Sorting nexin 4 (Snx4), Rattus norvegicus

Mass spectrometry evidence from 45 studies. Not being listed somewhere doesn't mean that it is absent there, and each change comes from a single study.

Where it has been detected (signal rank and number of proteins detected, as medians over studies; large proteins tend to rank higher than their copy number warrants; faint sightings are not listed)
* trigeminal ganglion: no. 980 of 4800 (1 study)
* neocortex: no. 960 of 3300 (1 study)
* medial amygdala: no. 1200 of 4500 (1 study)
* visual cortex: no. 820 of 1900 (1 study)
* spinal cord: no. 1600 of 6700 (2 studies, 150 to 3000)
* hippocampus: no. 1400 of 4800 (7 studies, 890 to 2400)
* nucleus accumbens: no. 1500 of 5900 (2 studies, 1300 to 1700)
* lung: no. 1800 of 7600 (2 studies, 1700 to 1900)
* frontal cortex: no. 1600 of 5800 (2 studies, 1500 to 1700)
* cerebellum molecular layer: no. 1500 of 5100 (1 study)
* medial prefrontal cortex: no. 1500 of 4500 (1 study)
* INS-1E cells: no. 2200 of 10000 (1 study)
* INS-1 cells: no. 1700 of 5000 (1 study)
* kidney tubules: no. 2000 of 5900 (1 study)
* cultured neuronal cells: no. 2100 of 6300 (1 study)
* cortical neurons: no. 1900 of 4700 (1 study)
* PC12 cells: no. 1700 of 3700 (2 studies, 1200 to 2200)
* cardiomyocytes: no. 2100 of 5500 (1 study)
* cardiac fibroblasts: no. 1500 of 2800 (1 study)
* bone marrow mesenchymal stromal cells: no. 2400 of 7300 (1 study)
* glomerulus: no. 2300 of 6200 (1 study)
* NR8383 cells: no. 2200 of 6000 (1 study)
* cerebral cortex: no. 1900 of 3900 (1 study)
* cerebellar white matter: no. 2200 of 4900 (1 study)
* neurointermediate lobe of pituitary: no. 2700 of 7400 (2 studies, 1800 to 3600)
* kidney: no. 2800 of 7300 (3 studies, 1900 to 3000)
* brain: no. 2300 of 3900 (3 studies, 1400 to 2700)
* atrial cardiomyocytes: no. 2400 of 4400 (1 study)
* RCS cells: no. 2200 of 3400 (1 study)
* primitive heart tube: no. 3400 of 7100 (1 study)
* left atrium: no. 3000 of 5600 (1 study)
* heart primordium: no. 3500 of 7200 (1 study)
* right atrium: no. 3200 of 5700 (1 study)
* liver: no. 3100 of 4600 (3 studies, 2100 to 3300)
* heart: no. 3700 of 6500 (2 studies, 3100 to 4300)
* left ventricle: no. 3500 of 5400 (1 study)
* right ventricle: no. 3500 of 5300 (1 study)

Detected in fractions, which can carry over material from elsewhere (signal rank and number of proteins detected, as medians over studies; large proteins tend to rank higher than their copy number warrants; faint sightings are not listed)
* brain, synaptic vesicles: no. 910 of 3200 (1 study)
* INS-1E cells, cytoplasm: no. 1500 of 6800 (1 study)
* frontal cortex, synaptosomes: no. 1500 of 6700 (1 study)
* INS-1E cells, membranes: no. 2600 of 9300 (1 study)

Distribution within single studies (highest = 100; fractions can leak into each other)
* lung 100, kidney 54, testis 23, skeletal muscle 13
* fractions of INS-1E cells: cytoplasm 100, whole 53, membranes 37, nucleus 13

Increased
* neonatal rat ventricular myocytes in culture | Tbx18 transduction vs GFP transduction | 1.4x (n=5)

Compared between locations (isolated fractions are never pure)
* Rattus norvegicus | cardiac fibroblasts vs cardiomyocytes | 2.2x higher (n=3)
* Rattus norvegicus INS-1E cells | membrane fraction vs total lysate | 1.7x lower (n=3)
* Rattus norvegicus INS-1E cells | nucleus vs total lysate | 4.3x lower (n=3)
* Rattus norvegicus | lung vs kidney | 1.7x higher (n=4)